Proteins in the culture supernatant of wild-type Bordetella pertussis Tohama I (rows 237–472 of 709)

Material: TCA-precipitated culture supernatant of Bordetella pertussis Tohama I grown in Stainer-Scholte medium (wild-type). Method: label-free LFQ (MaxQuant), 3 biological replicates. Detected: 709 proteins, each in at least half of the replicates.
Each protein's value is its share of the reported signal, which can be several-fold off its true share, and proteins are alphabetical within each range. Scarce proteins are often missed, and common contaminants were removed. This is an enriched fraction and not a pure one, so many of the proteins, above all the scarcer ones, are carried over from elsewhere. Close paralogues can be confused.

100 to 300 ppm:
adk – Adenylate kinase
argD1 – Acetylornithine aminotransferase 1
argF – Ornithine carbamoyltransferase
aroA – 3-phosphoshikimate 1-carboxyvinyltransferase
basR – Response regulator protein OS
BP0102 – Putative penicillin-binding protein OS
BP0103 – Probable class IV aminotransferase OS
BP0224 – YCII-related domain-containing protein
BP0279 – GTP cyclohydrolase 1 type 2 homolog OS
BP0387 – Putative exported protein OS
BP0410 – Putative universal stress protein OS
BP0461 – Putative exported protein OS
BP0535 – Alkyl hydroperoxide reductase AhpD OS
BP0572 – Putative two-component response regulator OS
BP0624 – Putative substrate-CoA ligase OS
BP0735 – Putative exported protein OS
BP0782 – Putative exported protein OS
BP1056 – Putative membrane protein OS
BP1189 – Lipoprotein OS
BP1204 – TIM-barrel domain-containing protein
BP1320 – Pyridoxal phosphate homeostasis protein
BP1446 – Enoly-CoA hydratase OS
BP1561 – Putative exported protein OS
BP1843 – Endoribonuclease L-PSP/chorismate mutase-like domain-containing protein
BP1920 – Putative exported protein OS
BP2058 – Putative tautomerase OS
BP2075 – Putative efflux system inner membrane protein OS
BP2090 – Putative ABC-transporter substrate-binding protein OS
BP2213 – GatB/YqeY domain-containing protein
BP2231 – Putative exported protein OS
BP2271 – Putative regulatory lipoprotein OS
BP2336 – Probable Fe(2+)-trafficking protein
BP2490 – Putative cytochrome OS
BP2532 – Fumarylacetoacetase-like C-terminal domain-containing protein
BP2653 – Putative exported protein OS
BP2693 – Putative gamma-glutamyltranspeptidase OS
BP2713 – Putative hydrolase OS
BP2758 – Exported protein OS
BP2802 – Putative exported protein OS
BP2841 – Putative short-chain dehydrogenase OS
BP2891 – Glutathione S-transferase
BP2936 – Putative exported protein OS
BP3128 – Tetratricopeptide repeat protein
BP3159 – Putative extracellular solute-binding protein OS
BP3277 – Putative enoyl-CoA hydratase OS
BP3465 – Activator of Hsp90 ATPase homologue 1/2-like C-terminal domain-containing protein
BP3481 – Putative exported protein OS
BP3501 – Putative exported protein OS
BP3543 – Putative D-isomer specific 2-hydroxyacid dehydrogenase OS
BP3584 – RidA family protein
BP3674 – Periplasmic solute-binding protein OS
BP3689 – Putative membrane protein OS
BP3732 – Putative exported protein OS
BP3862 – Putative extracellular solute-binding protein OS
bvgA – Virulence factors putative positive transcription regulator BvgA
carA – Carbamoyl-phosphate synthase small chain OS
cysS – Cysteine--tRNA ligase
def2 – Peptide deformylase 2
etfA – Electron transfer flavoprotein alpha-subunit OS
fabD – Malonyl CoA-acyl carrier protein transacylase OS
fhaC – Filamentous hemagglutinin transporter protein FhaC
folB – 7,8-dihydroneopterin aldolase OS
folE2 – GTP cyclohydrolase FolE2
ftsA – Cell division protein FtsA OS
fumC – Fumarate hydratase class II
fur – Ferric uptake regulation protein
gap – Glyceraldehyde-3-phosphate dehydrogenase OS
gatA – Glutamyl-tRNA(Gln) amidotransferase subunit A
gatB – Aspartyl/glutamyl-tRNA(Asn/Gln) amidotransferase subunit B
gcvP – Glycine dehydrogenase (decarboxylating)
ggt – Gamma-glutamyltranspeptidase OS
glnA – Glutamine synthetase OS
glnB – Nitrogen regulatory protein OS
gloA – Lactoylglutathione lyase OS
gloB – Hydroxyacylglutathione hydrolase OS
greA – Transcription elongation factor GreA OS
gyrA – DNA gyrase subunit A OS
hemC – Porphobilinogen deaminase
hisS – Histidine--tRNA ligase
hldD – ADP-L-glycero-D-manno-heptose-6-epimerase
hslU – ATP-dependent protease ATPase subunit HslU
ilvD1 – Dihydroxy-acid dehydratase 1
infA2 – Translation initiation factor IF-1 2
infB – Translation initiation factor IF-2
lon – Lon protease OS
lptA – Lipopolysaccharide export system protein LptA OS
minC – Probable septum site-determining protein MinC
minD – Site-determining protein OS
mucB – Putative sigma factor regulatory protein OS
nadC – Putative nicotinate-nucleotide pyrophosphorylase OS
nnrD – ADP-dependent (S)-NAD(P)H-hydrate dehydratase
nspC – Carboxynorspermidine/carboxyspermidine decarboxylase OS
nusB – Transcription antitermination protein NusB
omlA – Outer membrane protein assembly factor BamE OS
ompQ – Outer membrane porin protein OmpQ OS
pal – Putative peptidoglycan-associated lipoprotein OS
ppsA – Phosphoenolpyruvate synthase OS
purE – N5-carboxyaminoimidazole ribonucleotide mutase OS
purT – Formate-dependent phosphoribosylglycinamide formyltransferase
purU – Formyltetrahydrofolate deformylase OS
pykA – Pyruvate kinase OS
pyrB – Aspartate transcarbamoylase OS
pyrE – Orotate phosphoribosyltransferase
pyrF – Orotidine 5'-phosphate decarboxylase
rbfA – Ribosome-binding factor A
rimP – Ribosome maturation factor RimP
rplA – Large ribosomal subunit protein uL1
rpoB – DNA-directed RNA polymerase subunit beta
rpoC – DNA-directed RNA polymerase subunit beta'
secB – Protein-export protein SecB
tpm – Thiopurine S-methyltransferase
trpD – Anthranilate phosphoribosyltransferase
tyrS – Tyrosine--tRNA ligase

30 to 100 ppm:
amiC – N-acetylmuramoyl-L-alanine amidase OS
argB – Acetylglutamate kinase
arsC – Arsenate reductase OS
ascD – CDP-6-deoxy-L-threo-D-glycero-4-hexulose-3-dehy drase reductase OS
atpC – ATP synthase epsilon chain
bamB – Outer membrane protein assembly factor BamB
bcr4 – Tetratricopeptide repeat protein
bhuT – Putative hemin binding protein OS
BP0060 – Type II toxin-antitoxin system HipA family toxin
BP0101B – Alpha/beta hydrolase
BP0128 – Probable periplasmic solute-binding protein OS
BP0240 – Histidinol-phosphatase
BP0452 – Putative exported protein OS
BP0612 – Putative exported protein OS
BP0641 – Putative exported protein OS
BP0667 – AsnC-family transcriptional regulator OS
BP0777 – Probable Zinc-binding dehydrogenase OS
BP0800 – Probable zinc-binding dehydrogenase OS
BP0819 – Putative exported protein OS
BP0900 – Probable oxidoreductase OS
BP0913 – Putative exported protein OS
BP1175 – Putative exported protein OS
BP1238 – Putative glutathione-S-transferase OS
BP1296 – Putative lipoprotein OS
BP1535 – Putative thiamine-pyrophosphate-requiring enzyme OS
BP1722 – Predicted 3'-5' exonuclease PolB-like domain-containing protein
BP1723 – Putative exported protein OS
BP1769 – Uncharacterized protein
BP1838 – Putative exported protein OS
BP1850 – Putative exported protein OS
BP2017 – Putative haloacid-type dehydrogenase OS
BP2067 – Superoxide dismutase
BP2116 – Putative exported protein OS
BP2233 – Uncharacterized protein
BP2352 – Putative periplasmic substrate-binding transport protein OS
BP2378 – Putative transferase OS
BP2393 – Probable D-aminopeptidase OS
BP2418 – Putative ABC transport protein, substrate-binding component OS
BP2446 – Large ribosomal RNA subunit accumulation protein YceD
BP2447 – 7-methyl-GTP pyrophosphatase
BP2502 – Uncharacterized protein
BP2553 – Putative exported protein OS
BP2581 – Uncharacterized protein
BP2671 – Putative exported protein OS
BP2714 – Putative lipoprotein OS
BP2757 – Putative cold-shock protein OS
BP2786 – Xcc1710-like domain-containing protein
BP2810 – Putative hydrolase OS
BP2895 – Putative exported protein OS
BP2915 – Putative exported protein OS
BP2916 – Nucleotide-binding protein BP2916
BP3084 – CobW C-terminal domain-containing protein
BP3217 – OsmC-like protein
BP3434 – Putative exported protein OS
BP3528 – Cys/Met metabolism PLP-dependent enzyme OS
BP3571 – Putative aminotransferase OS
BP3596 – Periplasmic binding protein OS
BP3704 – Putative transport system periplasmic protein OS
BP3747 – 3,5-cyclic adenosine monophosphate phosphodiesterase CpdA OS
BP3750 – Putative esterase OS
BP3802 – Putative extracellular solute-binding protein OS
BP3819 – Copper resistance protein NlpE
catD2 – 3-oxoadipate enol-lactone hydrolase OS
catI – 3-oxoadipate CoA-transferase subunit A OS
cbpA – Curved DNA-binding protein OS
clpP – ATP-dependent Clp protease proteolytic subunit
dcd – dCTP deaminase
ddl – D-alanine--D-alanine ligase
dut – Deoxyuridine 5'-triphosphate nucleotidohydrolase
erpA – Putative iron-sulfur cluster insertion protein ErpA
fabH – Beta-ketoacyl-[acyl-carrier-protein] synthase III
fdx – Ferredoxin, 2Fe-2S OS
fis – DNA-binding protein OS
fpr – Ferredoxin--NADP reductase OS
gatC – Aspartyl/glutamyl-tRNA(Asn/Gln) amidotransferase subunit C
gcvH – Glycine cleavage system H protein
gcvT – Aminomethyltransferase
glmS – Glutamine--fructose-6-phosphate aminotransferase [isomerizing]
glmU – Bifunctional protein GlmU
glnS – Glutamine--tRNA ligase
grxC – Glutaredoxin 3 OS
guaA – GMP synthase [glutamine-hydrolyzing]
hemB – Delta-aminolevulinic acid dehydratase OS
hisB – Imidazoleglycerol-phosphate dehydratase
hisF – Imidazole glycerol phosphate synthase subunit HisF
hisG – ATP phosphoribosyltransferase
hisH – Imidazole glycerol phosphate synthase subunit HisH
hisZ – ATP phosphoribosyltransferase regulatory subunit
ilvE – Branched-chain amino acid aminotransferase OS
leuA – 2-isopropylmalate synthase OS
lysA – Diaminopimelate decarboxylase OS
minE – Cell division topological specificity factor
moaD – Molybdopterin converting factor OS
mraZ – Transcriptional regulator MraZ
nrdB – Ribonucleoside-diphosphate reductase subunit beta OS
nuoE – Respiratory-chain NADH dehydrogenase I, 24 kDa subunit OS
odhA – 2-oxoglutarate dehydrogenase E1 component OS
ompR – Two component response regulator OS
panD – Aspartate 1-decarboxylase
pgm – Phosphoglucomutase OS
pheA – p-protein [includes: chorismate mutase and prephenate dehydratase] OS
pmi – Putative mannose-6-phosphate isomerase OS
pntaA – NAD(P) transhydrogenase, subunit alpha part 1 OS
prfA – Peptide chain release factor 1
prs – Ribose-phosphate pyrophosphokinase
purD – Phosphoribosylamine--glycine ligase OS
purM – Phosphoribosylformylglycinamidine cyclo-ligase
pyrC – Dihydroorotase OS
recA – Protein RecA
rimM – Ribosome maturation factor RimM
rpe – Ribulose-phosphate 3-epimerase OS
rph – Ribonuclease PH
rpsO – Small ribosomal subunit protein uS15
rsmA – Ribosomal RNA small subunit methyltransferase A
sbp – Sulfate-binding protein OS
thiC – Phosphomethylpyrimidine synthase
thiG – Thiazole synthase
thrS – Threonine--tRNA ligase
thyA – Thymidylate synthase
tktA – Transketolase 1 OS
typA – GTP-binding elongation factor OS
valS – Valine--tRNA ligase
ychF – Ribosome-binding ATPase YchF OS